== PF3D7_0707900 (Ribosome biogenesis protein NSA2 homolog) in Plasmodium falciparum [Q8IC10] ==

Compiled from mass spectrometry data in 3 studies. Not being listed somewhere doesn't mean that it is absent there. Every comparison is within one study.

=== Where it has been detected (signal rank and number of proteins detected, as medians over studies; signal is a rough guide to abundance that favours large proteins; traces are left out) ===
- cultured cells: rank 910 of 3500 (1 study)
- asexual blood stage (Plasmodium falciparum with Homo sapiens): rank 1500 of 5900 (1 study)
- gametocytes: rank 2700 of 4300 (1 study)